== Mus musculus 1,5-anhydro-D-fructose reductase (Akr1e2) ==

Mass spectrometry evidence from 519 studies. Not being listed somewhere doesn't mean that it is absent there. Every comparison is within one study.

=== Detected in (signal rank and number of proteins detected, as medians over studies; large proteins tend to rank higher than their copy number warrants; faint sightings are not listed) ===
- gonadal white adipocytes — rank 250 of 7600 (1 study)
- Paneth cells (Mus musculus with Salmonella enterica) — rank 320 of 4600 (1 study)
- stomach — rank 440 of 7700 (3 studies, 360 to 2900)
- Paneth cells — rank 350 of 4600 (1 study)
- IMG microglial cells — rank 550 of 7700 (2 studies, 420 to 680)
- small intestine epithelium — rank 440 of 4900 (1 study)
- Hepa 1-6 cells — rank 570 of 7800 (1 study)
- BMA3.1A7 cells — rank 480 of 5500 (1 study)
- intestine — rank 550 of 6000 (4 studies, 300 to 1100)
- adipose tissue — rank 640 of 6500 (1 study)
- nucleus pulposus — rank 550 of 4300 (1 study)
- saliva — rank 470 of 2700 (1 study)
- jejunum — rank 810 of 7600 (2 studies, 790 to 830)
- intestinal epithelial cells — rank 840 of 7300 (1 study)
- lens fiber cells — rank 490 of 2300 (1 study)
- MEF cells — rank 740 of 5100 (1 study)
- pancreatic cancer cells — rank 880 of 7100 (1 study)
- peripheral nerve — rank 600 of 2900 (1 study)
- kidney tubules — rank 940 of 6100 (2 studies, 880 to 1000)
- aorta — rank 870 of 4600 (2 studies, 860 to 880)
- neural retina — rank 1000 of 6200 (2 studies, 960 to 1100)
- reprogrammed hepatocytes — rank 820 of 3800 (1 study)
- J774A.1 cells — rank 1000 of 5900 (1 study)
- epididymal white adipose tissue — rank 1000 of 5500 (4 studies, 420 to 3000)
- thoracic aorta — rank 1300 of 7900 (1 study)
- immortalized bone marrow-derived macrophages — rank 970 of 4400 (5 studies, 320 to 2400)
- tear fluid — rank 560 of 1300 (2 studies, 530 to 580)
- cancer-associated fibroblasts — rank 1200 of 5500 (1 study)
- tenocytes — rank 1200 of 6200 (1 study)
- retina — rank 1000 of 3800 (14 studies, middle half 900 to 1100)
- round spermatids — rank 1300 of 6100 (2 studies, 1100 to 1500)
- muscle-tendon junction — rank 980 of 3400 (1 study)
- kidney — rank 1200 of 5200 (24 studies, middle half 820 to 1500)
- sciatic nerve — rank 1300 of 5500 (6 studies, 680 to 3000)
- subcutaneous adipose tissue — rank 1400 of 6200 (2 studies)
- dentate gyrus — rank 1100 of 3800 (2 studies, 980 to 1200)
- midbrain — rank 1300 of 5100 (1 study)
- RAW264.7 cells — rank 1300 of 5300 (3 studies, 400 to 2700)
- tendon — rank 1000 of 3000 (2 studies, 510 to 1500)
- pancreas — rank 1600 of 7400 (2 studies, 740 to 2400)
- rod photoreceptors — rank 610 of 1100 (1 study)
- inhibitory forebrain neurons — rank 1100 of 3800 (1 study)
- liver — rank 1400 of 5000 (80 studies, middle half 950 to 1600)
- B16-F10 cells — rank 1700 of 7400 (1 study)
- muscle stem cells — rank 1500 of 5900 (2 studies, 1100 to 1900)
- visceral adipose tissue — rank 1600 of 6300 (2 studies, 1200 to 1900)
- left ventricle — rank 1400 of 4800 (5 studies, 1200 to 1600)
- skeletal muscle — rank 1200 of 3600 (13 studies, middle half 980 to 1700)
- forearm bone — rank 1600 of 6400 (1 study)
- gonadal adipose tissue — rank 1700 of 6400 (1 study)
- lens — rank 1200 of 3100 (2 studies, 910 to 1400)
- cecum — rank 1400 of 4200 (1 study)
- soleus muscle — rank 1400 of 4500 (6 studies, 840 to 1600)
- superior mesenteric artery — rank 1100 of 2400 (1 study)
- primary hepatocytes — rank 1500 of 4900 (2 studies, 1400 to 1700)
- podocytes — rank 1900 of 7400 (1 study)
- heart — rank 1500 of 4500 (21 studies, middle half 1300 to 2000)
- gastrocnemius muscle — rank 1200 of 3100 (6 studies, 610 to 1800)
- cone photoreceptors — rank 750 of 1100 (1 study)
- spleen — rank 2000 of 7800 (8 studies, middle half 1400 to 3100)
- cortex — rank 1500 of 4200 (3 studies, 1400 to 2400)
- sperm — rank 1500 of 4200 (3 studies, 1500 to 1900)
- NIH-3T3 cells — rank 1800 of 6200 (4 studies, 1200 to 3500)
- brown adipose tissue — rank 1600 of 4700 (8 studies, middle half 1200 to 2000)
- small intestine — rank 1700 of 5200 (3 studies, 430 to 1700)
- bone marrow — rank 2100 of 7600 (2 studies, 470 to 3600)
- left atrium — rank 1700 of 5300 (2 studies, 1200 to 2200)
- lung — rank 1900 of 6300 (13 studies, middle half 980 to 3000)
- testis — rank 1900 of 6600 (6 studies, 340 to 4400)
- C2C12 myotubes — rank 1500 of 3700 (2 studies, 970 to 2000)
- Hoxb8-derived macrophages — rank 1700 of 5100 (2 studies, 1600 to 1900)
- retinal progenitor cells — rank 1700 of 4700 (1 study)
- blood plasma — rank 1100 of 1900 (2 studies, 900 to 1200)
- cerebral cortex — rank 2000 of 6600 (9 studies, middle half 1800 to 2300)
- subcutaneous white adipose tissue — rank 1900 of 6100 (3 studies, 540 to 2100)
- large intestine — rank 2100 of 7300 (1 study)
- right ventricle — rank 1700 of 4900 (3 studies, 1300 to 1800)
- glomeruli — rank 2400 of 9700 (1 study)
- nucleus accumbens — rank 1800 of 5400 (1 study)
- embryonic cerebral cortex — rank 1900 of 6200 (2 studies, 1700 to 2100)
- femur — rank 2000 of 6200 (1 study)
- muscle — rank 1500 of 3500 (2 studies, 1200 to 1700)
- neuroblastoma tumor — rank 2300 of 8200 (2 studies, 1500 to 3000)
- AML12 cells — rank 1900 of 5800 (2 studies, 1400 to 2400)
- right atrium — rank 1900 of 5500 (2 studies, 1600 to 2200)
- pelvis — rank 2000 of 6100 (1 study)
- cardiac outflow tract — rank 2000 of 6200 (1 study)
- diaphragm — rank 2000 of 6100 (1 study)
- glomerulus — rank 1800 of 5100 (4 studies, 1600 to 3600)
- kidney cortex — rank 1000 of 1700 (2 studies, 930 to 1200)
- mast cells — rank 2100 of 6600 (1 study)
- peritoneal macrophages — rank 2100 of 6800 (1 study)
- BV-2 cells — rank 2000 of 6200 (3 studies, 1900 to 2700)
- cortical cultures (Mus musculus with Human alphaherpesvirus 1) — rank 1700 of 4100 (1 study)
- spinal cord — rank 1900 of 5400 (2 studies, 1700 to 2200)
- B16 cells — rank 2000 of 5600 (1 study)
- tibialis anterior muscle — rank 1200 of 2000 (3 studies, 1100 to 1200)
- ovary — rank 2200 of 6900 (2 studies, 2100 to 2300)
- spinal cord stem cell cultures — rank 1900 of 4900 (1 study)
- heart left ventricle — rank 1800 of 4600 (4 studies, 1300 to 2800)
- immortalized macrophages — rank 1900 of 4900 (1 study)
- intestinal crypts — rank 1700 of 4100 (1 study)
- spinal cord neural stem cells — rank 2000 of 5400 (1 study)
- olfactory bulb — rank 1900 of 5200 (2 studies, 1600 to 2300)
- quadriceps muscle — rank 1700 of 4200 (2 studies, 1600 to 1900)
- CGR8 cells — rank 2100 of 6000 (1 study)
- colon — rank 1900 of 4800 (7 studies, 370 to 2800)
- cortical cultures — rank 1800 of 4200 (1 study)
- hippocampus — rank 1900 of 4900 (29 studies, middle half 1500 to 2300)
- MIN6 cells — rank 2500 of 8300 (1 study)
- neural progenitor cells — rank 1900 of 4600 (2 studies, 1600 to 2200)
- lung fibroblasts — rank 2300 of 7100 (1 study)
- LLC cells — rank 2100 of 5500 (1 study)
- brain endothelial cells — rank 2200 of 6400 (2 studies, 620 to 3800)
- hypothalamus — rank 2200 of 6300 (5 studies, 720 to 3400)
- embryonic fibroblasts — rank 2300 of 6700 (15 studies, middle half 2000 to 3100)
- bone marrow inflammatory monocytes — rank 2300 of 6700 (1 study)
- brain — rank 2100 of 5500 (34 studies, middle half 1400 to 2400)
- hippocampal neurons — rank 2400 of 7300 (2 studies, 2100 to 2800)
- cardiomyocytes — rank 2200 of 5800 (2 studies, 1900 to 2400)
- somites — rank 2500 of 7500 (1 study)
- calvaria — rank 2000 of 4600 (1 study)
- astrocytes — rank 2400 of 6800 (2 studies, 2100 to 2700)
- preosteoclasts — rank 2200 of 5600 (1 study)
- preMegE bone marrow progenitors — rank 1900 of 4200 (1 study)
- bone marrow-derived macrophages — rank 2300 of 6200 (8 studies, middle half 1700 to 2800)
- microglia — rank 2300 of 6100 (8 studies, middle half 1600 to 2400)
- cortico-hippocampal neurons — rank 1800 of 3800 (1 study)
- abscess interface (Mus musculus with Staphylococcus aureus) — rank 1400 of 2200 (1 study)
- proximal colon — rank 2300 of 5900 (1 study)
- embryo head — rank 2600 of 7400 (1 study)
- cultured microglia — rank 2500 of 7000 (1 study)
- frontal cortex — rank 2200 of 5400 (2 studies, 1800 to 2700)
- liver sinusoidal endothelial cells — rank 2400 of 6500 (1 study)
- cerebellum — rank 2400 of 6000 (7 studies, 840 to 3600)
- prefrontal cortex — rank 2300 of 5600 (4 studies, 1800 to 2500)
- T cells — rank 2300 of 5700 (2 studies, 2100 to 2600)
- striatum — rank 2400 of 5700 (7 studies, 1400 to 3800)
- primary neurons — rank 3000 of 9200 (1 study)
- submandibular gland — rank 2000 of 3900 (1 study)
- pancreatic islets — rank 2700 of 7200 (4 studies, 1600 to 3600)
- anterior presomitic mesoderm — rank 2800 of 7500 (1 study)
- cortical astrocytes — rank 2600 of 6500 (1 study)
- pericytes — rank 2300 of 5000 (1 study)
- distal colon — rank 2500 of 6000 (1 study)
- preCFU-E bone marrow progenitors — rank 2200 of 4400 (1 study)
- posterior presomitic mesoderm — rank 2800 of 7400 (1 study)
- lung adenocarcinoma cells — rank 2400 of 5500 (1 study)
- paw skin — rank 2800 of 6900 (2 studies, 1900 to 3600)
- rectus femoris muscle — rank 1700 of 2700 (1 study)
- neocortex — rank 2400 of 5100 (1 study)
- corpus callosum — rank 2400 of 5100 (2 studies, 2000 to 2800)
- fetal liver HSPCs — rank 2100 of 3800 (1 study)
- colon epithelial cells — rank 2800 of 6800 (3 studies, 2700 to 4100)
- hepatocytes — rank 2100 of 3900 (5 studies, 970 to 4100)
- sublingual gland — rank 2100 of 3900 (1 study)
- forebrain — rank 3000 of 7600 (1 study)
- peritoneal mast cells — rank 2400 of 4700 (1 study)
- CD4+ T cells — rank 2700 of 6100 (5 studies, 1800 to 3900)
- CD8+ T cells — rank 2900 of 7100 (9 studies, middle half 1800 to 3800)
- γδT17 cells — rank 2700 of 6100 (1 study)
- dorsal root ganglion — rank 3200 of 7900 (3 studies, 1400 to 3600)
- thalamus — rank 3400 of 8800 (1 study)
- spermatogonia — rank 3100 of 7300 (1 study)
- splenic red pulp macrophages — rank 2900 of 6400 (1 study)
- C2C12 cells — rank 2800 of 6100 (2 studies, 2700 to 2900)
- forebrain excitatory neurons — rank 2500 of 4700 (1 study)
- Pfa1 cells — rank 2300 of 4100 (1 study)
- blood myeloid cells — rank 2900 of 6000 (1 study)
- skin fibroblasts — rank 2700 of 5400 (1 study)
- primary myoblasts — rank 2900 of 6000 (1 study)
- pancreatic epithelial cells — rank 2700 of 5400 (1 study)
- embryonic stem cells — rank 3000 of 6200 (8 studies, middle half 1400 to 3600)
- hematopoietic progenitor cells — rank 3100 of 6600 (1 study)
- intestinal organoids — rank 2800 of 5300 (2 studies, 2600 to 2900)
- lymph node T cells — rank 3200 of 7000 (1 study)
- cytotoxic T cells — rank 3100 of 6700 (4 studies, 2900 to 3900)
- pancreatic cancer organoids — rank 2700 of 5100 (1 study)
- calvarial osteoblasts — rank 2700 of 4800 (1 study)
- ventral tegmental area — rank 2200 of 3200 (1 study)
- ileum — rank 3100 of 6100 (1 study)
- macrophages — rank 2900 of 5500 (2 studies, 2800 to 3100)
- pluripotent stem cells — rank 3300 of 7000 (1 study)
- N9 microglia — rank 3200 of 6300 (1 study)
- blood progenitor cells — rank 3600 of 8300 (1 study)
- NCU10K cells — rank 2400 of 3600 (1 study)
- spinal cord macrophages — rank 3700 of 8400 (1 study)
- NSC-34 cells — rank 3300 of 6300 (1 study)
- mini-oocytes — rank 3200 of 6000 (1 study)
- iKras PDAC cells — rank 3000 of 5100 (1 study)
- small cell lung cancer cells — rank 3100 of 5700 (1 study)
- ML-1 cells — rank 3500 of 7100 (1 study)
- B cells — rank 3500 of 7100 (2 studies, 3300 to 3800)
- cortical GFP-negative cells — rank 2900 of 4700 (1 study)
- fibroblasts — rank 4000 of 7900 (1 study)
- cortical neurons — rank 3500 of 5800 (6 studies, 1700 to 4300)
- Th2 cells — rank 3900 of 7200 (2 studies, 3000 to 4900)
- activated splenocytes — rank 3300 of 5000 (1 study)
- spermatocytes — rank 3900 of 7000 (1 study)
- peritoneal exudate cells — rank 3300 of 4700 (1 study)
- lung tumor — rank 3700 of 5500 (1 study)
- E0771 cells — rank 4000 of 6000 (1 study)
- thymus — rank 4600 of 7900 (2 studies, 4300 to 4900)
- head — rank 3900 of 5800 (1 study)
- kidney glomerulus — rank 4900 of 8800 (1 study)
- MH22a cells — rank 4300 of 6300 (1 study)

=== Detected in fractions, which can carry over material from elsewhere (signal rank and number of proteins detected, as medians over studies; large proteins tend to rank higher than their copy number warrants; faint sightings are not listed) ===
- gonadal white adipocytes, culture medium — rank 46 of 6900 (1 study)
- mesothelial cells, cytosol — rank 120 of 4200 (1 study)
- cancer-associated fibroblasts, culture medium — rank 160 of 3400 (1 study)
- small intestinal epithelial cells, cytosol — rank 230 of 4900 (1 study)
- fibroblasts, culture medium — rank 250 of 1900 (2 studies, 190 to 300)
- liver, post-nuclear supernatant — rank 430 of 3800 (1 study)
- cultured cancer cell lines, extracellular vesicles — rank 260 of 1400 (1 study)
- hepatic stellate cells, cytosol — rank 430 of 3100 (1 study)
- heart left ventricle, soluble fraction — rank 640 of 5500 (1 study)
- retina, membranes — rank 570 of 4200 (1 study)
- liver, mitochondria — rank 680 of 2700 (1 study)
- liver, nuclear extract — rank 1200 of 6500 (1 study)
- mesothelial cells, membranes — rank 1200 of 6000 (1 study)
- kidney, nuclear extract — rank 1300 of 7200 (1 study)
- liver, cytoplasm — rank 1300 of 6600 (1 study)
- hippocampus, synaptosomes — rank 1400 of 6600 (2 studies, 460 to 2300)
- hippocampus, cytosol — rank 1700 of 7800 (1 study)
- gastrocnemius muscle, soluble fraction — rank 1300 of 4300 (1 study)
- brain endothelial cells, extracellular vesicles — rank 1500 of 4900 (1 study)
- cerebral cortex, cytosol — rank 1900 of 8200 (1 study)
- cerebral cortex, synaptosomes — rank 2000 of 8100 (1 study)
- bone marrow, cytoplasm — rank 2100 of 8000 (1 study)

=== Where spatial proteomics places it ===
- actin-binding proteins — cortical neurons
- cytoplasm — liver

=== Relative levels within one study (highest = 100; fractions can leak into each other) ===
- kidney 100, liver 73, brain 36
- kidney 100, liver 96, brain 54
- skeletal muscle 100, kidney 86, gonadal adipose tissue 84, heart 83, down to bone marrow 28
- sciatic nerve 100, dorsal spinal cord 84, dorsal root ganglion 60, paw skin 14
- fractions of neural stem cells: cytosol 100, whole 44, nucleus 7
- fractions of 4T1 cells: small extracellular vesicles 100, motile vesicles 68, large extracellular vesicles 54, 2800 g pellet 42, down to blebbisomes 14

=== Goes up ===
- secreted proteins in concentrated culture supernatant of mouse 9091 pancreatic cancer cells; trametinib plus nintedanib (3 days) vs untreated: 3.3x (n=3)
- secreted proteins in concentrated culture supernatant of mouse 9091 pancreatic cancer cells; trametinib plus nintedanib (7 days) vs untreated: 3.2x (n=3)
- sorted CD45-intermediate B220-intermediate IgM-negative pro- and pre-B cell precursors from bone marrow of mice; leukemia with homozygous mutant IL7R vs control pro/pre-B cells: 1.8x (n=3)
- mouse E14 embryonic stem cells; mTOR inhibitor (48 h) vs untreated: 1.6x (n=3)
- mouse embryonic stem cell-derived gastruloids; 120 h vs 0 h: 1.6x (n=3)
- mouse embryonic stem cell-derived gastruloids; 48 h vs 0 h: 1.6x (n=3)
- mouse embryonic stem cell-derived gastruloids; 72 h vs 0 h: 2.8x (n=3)
- mouse embryonic stem cell-derived gastruloids; 96 h vs 0 h: 2.8x (n=3)
- mini-gut organoids grown from mouse Lgr5+ intestinal stem cells in Matrigel; differentiated enterocyte-like state (Wnt inhibition with IWP-2) vs crypt-like state (Wnt stimulation with CHIR99021): 2.6x (n=3)
- mini-gut organoids grown in Matrigel from mouse Lgr5+ intestinal stem cells; differentiated (Wnt inhibition, IWP-2) vs crypt-like (Wnt stimulation, CHIR99021): 2.6x (n=3)
- kidney of C57BL/6J mice; 4 weeks vs 1 week of age: 1.9x (n=10)
- small extracellular vesicles secreted by mouse MIN6 beta cells; EVs from cytokine-treated cells vs EVs from untreated cells: quantified only in cytokine EVs (n=3)
- primary hepatocytes isolated from liver of adult male C57BL/6NTac mice and 2D-cultured vs liver of adult male C57BL/6NTac mice; 24 h 2D culture of primary hepatocytes vs whole liver: 16x (n=8)

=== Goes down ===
- splenic follicular B cells from mice, sorted and activated in culture with anti-IgM and IL-4 for 24 h; Myc knockout vs control: 1.8x (n=3)
- B cells purified from lymph nodes of adult C57BL/6 mice; anti-CD40 (40 h) vs naive: 1.7x (n=3)
- membrane fraction of bone marrow cells from INR leukemic mice co-cultured with bone marrow endothelial cells; Compound 27 Elovl1 inhibitor (7 days) vs vehicle: 2x (n=3)
- EpCAM+ colonic epithelial cells sorted from distal colon of C57BL/6 mice; wild-type C. rodentium-attached cells (6 dpi) vs uninfected: 2.7x (n=3)
- EpCAM+ colonic epithelial cells sorted from distal colon of C57BL/6 mice; CRM12 C. rodentium-attached cells (6 dpi) vs uninfected: 3.2x (n=3)
- EpCAM+ colonic epithelial cells sorted from distal colon of C57BL/6 mice; C. rodentium-attached vs non-attached cells, CRM12 infection at 6 dpi: 1.4x (n=3)
- immortalized mouse embryonic fibroblasts; Clpp knockout vs control, both with non-targeting siRNA: quantified only in control (n=3)
- immortalized mouse embryonic fibroblasts; Clpp knockout plus Lonp1 knockdown vs control: quantified only in control (n=3)
- gastrocnemius muscle of adult male mice; COX10 knockout vs wild type: 1.7x (n=3)
- late 1-cell embryos of B6D2F1 mice vs metaphase II oocytes of B6D2F1 mice; late 1-cell embryos vs MII oocytes: 3x (n=2)
- liver of C57BL/6N-background mice; Apc/Smad4 intestinal cancer cachexia vs wild-type littermates, males: 1.3x (n=2)
- liver of BALB/c nude mice; SEKI melanoma xenograft cachexia vs tumour-free controls, males: 1.4x (n=2)
- oocytes isolated from mouse ovaries; postnatal day 15 vs day 10: quantified only in P10 (n=6)
- retinas of young adult C57BL/6J mice raised in the dark until P28 then in cyclic light; rd10 retinal degeneration vs wild type: 1.6x (n=6)

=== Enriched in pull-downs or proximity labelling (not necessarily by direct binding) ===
- antibody-guided proximity-labeling pull-downs from mouse RAW264.7 macrophage cells; SSBP1 antibody vs PABPC1 antibody: 3.8x (n=3)

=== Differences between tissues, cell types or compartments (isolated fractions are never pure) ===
- Mus musculus; brain capillary fraction vs whole brain lysate: 4.3x lower (n=4)
- Mus musculus; isolated brain endothelial cells vs full brain tissue: 3.2x lower (n=4)
- Mus musculus; kidney vs brain: 2.7x higher (n=2)
- Mus musculus; kidney vs brain: 1.8x higher (n=2)
- heart tissue of mice; left atrium vs left ventricle: 1.8x lower (n=3)
- hepatocytes sorted by CD73 and E-cadherin from mouse liver; lobule layer 8 vs lobule layer 1: 2.1x higher (n=5)
- Mus musculus; liver vs brain: 2x higher (n=2)
- Mus musculus; liver vs brain: 1.7x higher (n=2)
- Mus musculus nuclear extract; lung vs liver, ZT7: 2x lower (n=3)
- Mus musculus nuclear extract; lung vs liver, ZT10: 6.1x lower (n=3)
- mouse neural stem cells; nucleus vs whole cell input: 5.8x lower (n=4)
- mouse neural stem cells; nucleus vs cytosol: 14x lower (n=4)
- Mus musculus; sorted mast cells vs total peritoneal exudate cells: 2.2x higher (n=6)
- Mus musculus; pDC vs cDC1: 2.1x higher (n=4)
- Mus musculus; pDC vs cDC2: 1.6x higher (n=4)
- heart tissue of mice; right atrium vs right ventricle: 1.5x lower (n=3)